Urine metabolites of gnotobiotic Swiss Webster mice colonized with a six-strain gut bacterial community

Germ-free male Swiss Webster mice were colonized by gavage with a defined community of six human gut bacteria and sampled four weeks later. The strains were Bacteroides thetaiotaomicron, Clostridium sporogenes, Edwardsiella tarda, Collinsella aerofaciens, Eubacterium rectale and Parabacteroides distasonis. Urine was extracted in methanol and small molecules were matched by retention time and mass against a library of authentic standards, with a focus on products of anaerobic gut metabolism.

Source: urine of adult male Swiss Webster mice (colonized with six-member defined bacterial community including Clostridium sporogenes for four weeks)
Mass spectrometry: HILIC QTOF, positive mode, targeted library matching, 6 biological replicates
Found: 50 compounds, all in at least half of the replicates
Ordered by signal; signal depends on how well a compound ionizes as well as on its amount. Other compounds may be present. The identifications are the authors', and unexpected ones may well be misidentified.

{"Rank": 1, "Name": "Creatinine"}
{"Rank": 2, "Name": "Trigonelline"}
{"Rank": 3, "Name": "Betaine"}
{"Rank": 4, "Name": "N6,N6,N6-Trimethyllysine"}
{"Rank": 5, "Name": "5-Hydroxyindole"}
{"Rank": 6, "Name": "Glycerophosphocholine"}
{"Rank": 7, "Name": "Nicotinamide"}
{"Rank": 8, "Name": "Leucine or Norleucine"}
{"Rank": 9, "Name": "Guanidinoacetic acid"}
{"Rank": 10, "Name": "Thiamine"}
{"Rank": 11, "Name": "Xanthurenic acid"}
{"Rank": 12, "Name": "N-Acetylputrescine"}
{"Rank": 13, "Name": "Tricarballylic acid"}
{"Rank": 14, "Name": "Kynurenic acid"}
{"Rank": 15, "Name": "5-Methylcytosine"}
{"Rank": 16, "Name": "Adipic acid"}
{"Rank": 17, "Name": "Homocitrulline"}
{"Rank": 18, "Name": "N-Acetylglutamine"}
{"Rank": 19, "Name": "Pyroglutamic acid"}
{"Rank": 20, "Name": "Alanine"}
{"Rank": 21, "Name": "Glutamine"}
{"Rank": 22, "Name": "Cytosine"}
{"Rank": 23, "Name": "2-Aminoisobutyric acid"}
{"Rank": 24, "Name": "Arginine"}
{"Rank": 25, "Name": "Phenylalanine"}
{"Rank": 26, "Name": "3-Aminoisobutyric acid"}
{"Rank": 27, "Name": "N-Acetyllysine"}
{"Rank": 28, "Name": "Lumichrome"}
{"Rank": 29, "Name": "Adenosine"}
{"Rank": 30, "Name": "Tyramine"}
{"Rank": 31, "Name": "Indolepropionic acid"}
{"Rank": 32, "Name": "3-Methyladenine"}
{"Rank": 33, "Name": "Methionine"}
{"Rank": 34, "Name": "Dethiobiotin"}
{"Rank": 35, "Name": "Catechol"}
{"Rank": 36, "Name": "5-Methoxyindole-3-acetic acid"}
{"Rank": 37, "Name": "Lysine"}
{"Rank": 38, "Name": "Indole-3-acetaldehyde"}
{"Rank": 39, "Name": "N-Acetylserotonin"}
{"Rank": 40, "Name": "Threonine"}
{"Rank": 41, "Name": "Asparagine"}
{"Rank": 42, "Name": "Ophthalmic acid"}
{"Rank": 43, "Name": "Indoleacetic acid"}
{"Rank": 44, "Name": "Cystathionine"}
{"Rank": 45, "Name": "3,5-Dimethoxyphenol"}
{"Rank": 46, "Name": "3-Hydroxyphenylacetic acid"}
{"Rank": 47, "Name": "Raffinose"}
{"Rank": 48, "Name": "Hypotaurine"}
{"Rank": 49, "Name": "Cortisone"}
{"Rank": 50, "Name": "Heptanoic acid"}

Creatinine, a waste product of muscle creatine metabolism that is cleared by the kidney, dominates the signal, followed by methylated compounds such as trigonelline, betaine and trimethyllysine. Among the tryptophan-derived compounds, 5-hydroxyindole stands out; it is a metabolite that gut bacteria can form.